# ADH1, Alcohol dehydrogenase 1, Oryza sativa [Q2R8Z5]

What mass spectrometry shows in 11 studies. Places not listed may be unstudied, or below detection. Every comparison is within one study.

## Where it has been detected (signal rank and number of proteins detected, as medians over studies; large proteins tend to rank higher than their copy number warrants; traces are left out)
cultured cells	#2 of 1900 (1 study)
seed	#86 of 6000 (1 study)
leaf (Oryza sativa with Magnaporthe oryzae)	#89 of 2300 (1 study)
leaf	#440 of 6800 (6 studies, 160 to 2400)
shoot (Oryza sativa with Rhizoctonia solani)	#400 of 4300 (1 study)
shoot	#460 of 4300 (1 study)
seedling	#530 of 4200 (1 study)

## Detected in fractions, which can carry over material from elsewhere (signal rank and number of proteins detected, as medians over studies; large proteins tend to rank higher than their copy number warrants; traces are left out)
mature grain, starch granules	#90 of 1200 (1 study)
etiolated seedling, plasma membrane	#250 of 1500 (1 study)
shoot, extracellular vesicles	#750 of 3900 (1 study)
shoot, extracellular vesicles (Oryza sativa with Rhizoctonia solani)	#930 of 3300 (1 study)

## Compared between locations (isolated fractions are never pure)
seed vs leaf — Oryza sativa — 6.3-fold higher (n=3)